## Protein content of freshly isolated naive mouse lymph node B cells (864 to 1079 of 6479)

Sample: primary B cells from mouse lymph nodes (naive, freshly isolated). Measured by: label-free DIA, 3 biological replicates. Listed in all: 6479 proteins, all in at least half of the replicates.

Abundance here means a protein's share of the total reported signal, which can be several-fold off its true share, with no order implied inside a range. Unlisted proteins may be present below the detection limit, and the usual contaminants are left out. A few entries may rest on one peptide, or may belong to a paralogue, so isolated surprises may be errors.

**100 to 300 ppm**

| gene name | description |
| --- | --- |
| Aars1 | Alanine--tRNA ligase, cytoplasmic |
| Abcf1 | ATP-binding cassette sub-family F member 1 |
| Ablim1 | Actin-binding LIM protein 1 |
| Acadm | Medium-chain specific acyl-CoA dehydrogenase, mitochondrial |
| Acads | Short-chain specific acyl-CoA dehydrogenase, mitochondrial |
| Acadvl | Very long-chain specific acyl-CoA dehydrogenase, mitochondrial |
| Actr1a | Alpha-centractin |
| Ago1 | Protein argonaute-1 |
| Ago2 | Protein argonaute-2 |
| Aifm1 | Apoptosis-inducing factor 1, mitochondrial |
| Ak2 | Adenylate kinase 2, mitochondrial |
| Akap13 | A-kinase anchor protein 13 |
| Akr1a1 | Aldo-keto reductase family 1 member A1 |
| Aldh3a2 | Aldehyde dehydrogenase family 3 member A2 |
| Ankfy1 | Rabankyrin-5 |
| Apeh | Acylamino-acid-releasing enzyme |
| Apoa1 | Apolipoprotein A-I |
| Aqr | RNA helicase aquarius |
| Arhgap1 | Rho GTPase-activating protein 1 |
| Arl8a | ADP-ribosylation factor-like protein 8A |
| Atp5mg | ATP synthase F(0) complex subunit g, mitochondrial |
| B2m | Beta-2-microglobulin |
| Bcap31 | B-cell receptor-associated protein 31 |
| Bcas2 | Pre-mRNA-splicing factor SPF27 |
| Bclaf1 | Bcl-2-associated transcription factor 1 |
| Blmh | Bleomycin hydrolase |
| Brd4 | Bromodomain-containing protein 4 |
| Cacybp | Calcyclin-binding protein |
| Capns1 | Calpain small subunit 1 |
| Card11 | Caspase recruitment domain-containing protein 11 |
| Cast | Calpastatin |
| Cbr1 | Carbonyl reductase [NADPH] 1 |
| Cd2ap | CD2-associated protein |
| Cd38 | ADP-ribosyl cyclase/cyclic ADP-ribose hydrolase 1 |
| Cdc37 | Hsp90 co-chaperone Cdc37 |
| Chd3 | B1DNA helicase |
| Cherp | Calcium homeostasis endoplasmic reticulum protein |
| Chtop | Chromatin target of PRMT1 protein |
| Clint1 | Clathrin interactor 1 |
| Cmpk2 | UMP-CMP kinase 2, mitochondrial |
| Copg1 | Coatomer subunit gamma-1 |
| Cops4 | COP9 signalosome complex subunit 4 |
| Cpsf1 | Cleavage and polyadenylation specificity factor subunit 1 |
| Cpt1a | Carnitine O-palmitoyltransferase 1, liver isoform |
| Cstf2 | Cleavage stimulation factor subunit 2 |
| Ctcf | Transcriptional repressor CTCF |
| Ctps2 | CTP synthase 2 |
| Ctsd | Cathepsin D |
| Cyria | CYFIP-related Rac1 interactor A |
| Dctn1 | Dynactin subunit 1 |
| Ddx23 | D3Z0RNA helicase |
| Ddx42 | ATP-dependent RNA helicase DDX42 |
| Ddx47 | Probable ATP-dependent RNA helicase DDX47 |
| Dis3 | Exosome complex exonuclease RRP44 |
| Dlst | Dihydrolipoyllysine-residue succinyltransferase component of 2-oxoglutarate dehydrogenase complex, mitochondrial |
| Dnaja1 | DnaJ homolog subfamily A member 1 |
| Dnm1l | Dynamin-1-like protein |
| Dnmt1 | DNA (cytosine-5)-methyltransferase 1 |
| Eea1 | Early endosome antigen 1 |
| Eif2s2 | Eukaryotic translation initiation factor 2 subunit 2 |
| Eif3d | Eukaryotic translation initiation factor 3 subunit D |
| Eif3i | Eukaryotic translation initiation factor 3 subunit I |
| Eif4b | Eukaryotic translation initiation factor 4B |
| Eif5 | Eukaryotic translation initiation factor 5 |
| Eif6 | Eukaryotic translation initiation factor 6 |
| Emd | Emerin |
| Epb41l2 | Band 4.1-like protein 2 |
| Erap1 | Endoplasmic reticulum aminopeptidase 1 |
| Fam107b | Protein FAM107B |
| Fkbp3 | Peptidyl-prolyl cis-trans isomerase FKBP3 |
| Flii | Protein flightless-1 homolog |
| Fnbp1 | Formin-binding protein 1 |
| Frg1 | Protein FRG1 |
| Ftl1 | Ferritin light chain 1 |
| G3bp1 | Ras GTPase-activating protein-binding protein 1 |
| Gars1 | Glycine--tRNA ligase |
| Gatd3 | Glutamine amidotransferase-like class 1 domain-containing protein 3, mitochondrial |
| Gga2 | ADP-ribosylation factor-binding protein GGA2 |
| Gimap1 | GTPase IMAP family member 1 |
| Gls | Glutaminase kidney isoform, mitochondrial |
| Gmps | GMP synthase [glutamine-hydrolyzing] |
| Grhpr | Glyoxylate reductase/hydroxypyruvate reductase |
| Gripap1 | GRIP1-associated protein 1 |
| Gtpbp4 | GTP-binding protein 4 |
| Haao | 3-hydroxyanthranilate 3,4-dioxygenase |
| Hadh | Hydroxyacyl-coenzyme A dehydrogenase, mitochondrial |
| Heatr1 | G3X9HEAT repeat-containing protein 1 |
| Hint1 | Adenosine 5'-monophosphoramidase HINT1 |
| Hmox2 | Heme oxygenase 2 |
| Hspa1a | Heat shock 70 kDa protein 1A |
| Huwe1 | E3 ubiquitin-protein ligase HUWE1 |
| Iars1 | Isoleucine--tRNA ligase, cytoplasmic |
| Iars2 | Isoleucine--tRNA ligase, mitochondrial |
| Idh3g | Isocitrate dehydrogenase [NAD] subunit gamma 1, mitochondrial |
| Ifi203 | Interferon-activable protein 203 |
| Igkc | Immunoglobulin kappa constant |
| Ik | Protein Red |
| Impdh2 | Inosine-5'-monophosphate dehydrogenase 2 |
| Kmt5c | Histone-lysine N-methyltransferase KMT5C |
| Lactb | Serine beta-lactamase-like protein LACTB, mitochondrial |
| Lars1 | Leucine--tRNA ligase, cytoplasmic |
| Lonp1 | Lon protease homolog, mitochondrial |
| Lpxn | Leupaxin |
| Lsm2 | U6 snRNA-associated Sm-like protein LSm2 |
| Lsm6 | U6 snRNA-associated Sm-like protein LSm6 |
| Luc7l3 | Luc7-like protein 3 |
| Ly6d | Lymphocyte antigen 6D |
| Mat2a | S-adenosylmethionine synthase isoform type-2 |
| Mbnl1 | Muscleblind-like protein 1 |
| Mogs | Mannosyl-oligosaccharide glucosidase |
| Mtdh | Protein LYRIC |
| Myg1 | MYG1 exonuclease |
| Nampt | Nicotinamide phosphoribosyltransferase |
| Nap1l4 | Nucleosome assembly protein 1-like 4 |
| Nars1 | Asparagine--tRNA ligase, cytoplasmic |
| Ncbp1 | Nuclear cap-binding protein subunit 1 |
| Ncf2 | Neutrophil cytosol factor 2 |
| Ncf4 | Neutrophil cytosol factor 4 |
| Ndufa4 | Cytochrome c oxidase subunit NDUFA4 |
| Ndufa9 | NADH dehydrogenase [ubiquinone] 1 alpha subcomplex subunit 9, mitochondrial |
| Ndufs2 | NADH dehydrogenase [ubiquinone] iron-sulfur protein 2, mitochondrial |
| Ndufv1 | NADH dehydrogenase [ubiquinone] flavoprotein 1, mitochondrial |
| Nfkb1 | Nuclear factor NF-kappa-B p105 subunit |
| Nfkb2 | Nuclear factor NF-kappa-B p100 subunit |
| Npepps | Puromycin-sensitive aminopeptidase |
| Npm3 | Nucleoplasmin-3 |
| Nsmce1 | Non-structural maintenance of chromosomes element 1 homolog |
| Nucks1 | Nuclear ubiquitous casein and cyclin-dependent kinase substrate 1 |
| Nup155 | Nuclear pore complex protein Nup155 |
| Nup98 | Nuclear pore complex protein Nup98-Nup96 |
| Otub1 | Ubiquitin thioesterase OTUB1 |
| Pabpc4 | Q6Polyadenylate-binding protein |
| Pabpn1 | Polyadenylate-binding protein 2 |
| Pafah1b3 | Platelet-activating factor acetylhydrolase IB subunit alpha1 |
| Paics | Bifunctional phosphoribosylaminoimidazole carboxylase/phosphoribosylaminoimidazole succinocarboxamide synthetase |
| Parp3 | Protein mono-ADP-ribosyltransferase PARP3 |
| Pax5 | Paired box protein Pax-5 |
| Pdp1 | [Pyruvate dehydrogenase [acetyl-transferring]]-phosphatase 1, mitochondrial |
| Pgap1 | GPI inositol-deacylase |
| Pgm1 | Phosphoglucomutase-1 |
| Plrg1 | Pleiotropic regulator 1 |
| Poldip3 | Polymerase delta-interacting protein 3 |
| Ppid | Peptidyl-prolyl cis-trans isomerase D |
| Ppm1g | Protein phosphatase 1G |
| Ppp1r12a | Protein phosphatase 1 regulatory subunit 12A |
| Ppp1r18 | Phostensin |
| Ppp2r2a | Serine/threonine-protein phosphatase 2A 55 kDa regulatory subunit B alpha isoform |
| Ppp3ca | Protein phosphatase 3 catalytic subunit alpha |
| Ppp3cb | Serine/threonine-protein phosphatase 2B catalytic subunit beta isoform |
| Ppp6r1 | Serine/threonine-protein phosphatase 6 regulatory subunit 1 |
| Prkcsh | Glucosidase 2 subunit beta |
| Prkd2 | Serine/threonine-protein kinase D2 |
| Prpf40a | Pre-mRNA-processing factor 40 homolog A |
| Psmd14 | 26S proteasome non-ATPase regulatory subunit 14 |
| Pspc1 | Paraspeckle component 1 |
| Pxk | PX domain-containing protein kinase-like protein |
| Pycard | Apoptosis-associated speck-like protein containing a CARD |
| Rab2a | Ras-related protein Rab-2A |
| Rab4b | Ras-related protein Rab-4B |
| Rabep2 | Rab GTPase-binding effector protein 2 |
| Rangap1 | Ran GTPase-activating protein 1 |
| Rap1b | Ras-related protein Rap-1b |
| Rap1gds1 | Rap1 GTPase-GDP dissociation stimulator 1 |
| Rassf2 | Ras association domain-containing protein 2 |
| Rbm8a | RNA-binding protein 8A |
| Rcsd1 | CapZ-interacting protein |
| Rpl18 | Large ribosomal subunit protein eL18 |
| Rpl29 | Large ribosomal subunit protein eL29 |
| Rpl37a | Large ribosomal subunit protein eL43 |
| Rpl38 | Large ribosomal subunit protein eL38 |
| Rps27l | Small ribosomal subunit protein eS27-like |
| Rps6ka3 | Ribosomal protein S6 kinase alpha-3 |
| Rrbp1 | Ribosome-binding protein 1 |
| Rsl1d1 | Ribosomal L1 domain-containing protein 1 |
| RtcA | RNA 3'-terminal phosphate cyclase |
| RTRAF | RNA transcription, translation and transport factor protein |
| Sacm1l | Phosphatidylinositol-3-phosphatase SAC1 |
| Sart1 | U4/U6.U5 tri-snRNP-associated protein 1 |
| Sbds | Ribosome maturation protein SBDS |
| Sdhb | Succinate dehydrogenase [ubiquinone] iron-sulfur subunit, mitochondrial |
| Sec11a | Signal peptidase complex catalytic subunit SEC11A |
| Sec23b | Protein transport protein Sec23B |
| Sfn | 14-3-3 protein sigma |
| Sin3a | Paired amphipathic helix protein Sin3a |
| Smg1 | Serine/threonine-protein kinase SMG1 |
| Snrnp40 | U5 small nuclear ribonucleoprotein 40 kDa protein |
| Snrpg | Small nuclear ribonucleoprotein G |
| Snx3 | Sorting nexin-3 |
| Snx6 | Sorting nexin-6 |
| Snx9 | Sorting nexin-9 |
| Sod2 | Superoxide dismutase [Mn], mitochondrial |
| Srp72 | F8Signal recognition particle subunit SRP72 |
| Srsf10 | Serine/arginine-rich splicing factor 10 |
| Srsf6 | Serine/arginine-rich splicing factor 6 |
| Stag2 | Cohesin subunit SA-2 |
| Sting1 | Stimulator of interferon genes protein |
| Surf4 | Surfeit locus protein 4 |
| Tmc5 | Transmembrane channel-like protein 5 |
| Tmed10 | Transmembrane emp24 domain-containing protein 10 |
| Tmx3 | Protein disulfide-isomerase TMX3 |
| Tnpo1 | Transportin-1 |
| Tpd52 | Tumor protein D52 |
| Trip12 | E3 ubiquitin-protein ligase TRIP12 |
| Trrap | Transformation/transcription domain-associated protein |
| Tsnax | Translin-associated protein X |
| Txnl1 | Thioredoxin-like protein 1 |
| Txnrd1 | Thioredoxin reductase 1, cytoplasmic |
| U2surp | U2 snRNP-associated SURP motif-containing protein |
| Ubr4 | E3 ubiquitin-protein ligase UBR4 |
| Uso1 | General vesicular transport factor p115 |
| Usp24 | Ubiquitin carboxyl-terminal hydrolase 24 |
| Vac14 | Protein VAC14 homolog |
| Wasf2 | Actin-binding protein WASF2 |
| Wdr5 | WD repeat-containing protein 5 |
| Wipf1 | WAS/WASL-interacting protein family member 1 |
| Znf207 | BUB3-interacting and GLEBS motif-containing protein ZNF207 |